Rufy2, RUN and FYVE domain containing 2, Rattus norvegicus [D3ZSW9]

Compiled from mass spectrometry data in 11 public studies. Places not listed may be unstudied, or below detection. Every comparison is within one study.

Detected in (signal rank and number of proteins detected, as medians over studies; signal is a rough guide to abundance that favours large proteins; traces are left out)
- cortical neurons — rank 1900 of 4700 (1 study)
- frontal cortex — rank 2600 of 6700 (1 study)
- kidney — rank 2900 of 7600 (2 studies, 2200 to 3700)
- kidney tubules — rank 2900 of 5900 (1 study)
- hippocampus — rank 3500 of 8000 (3 studies, 3400 to 3700)
- bone marrow mesenchymal stromal cells — rank 3700 of 7300 (1 study)
- cerebellum molecular layer — rank 3200 of 5100 (1 study)
- cerebellar white matter — rank 3300 of 4900 (1 study)
- INS-1E cells — rank 5700 of 10000 (1 study)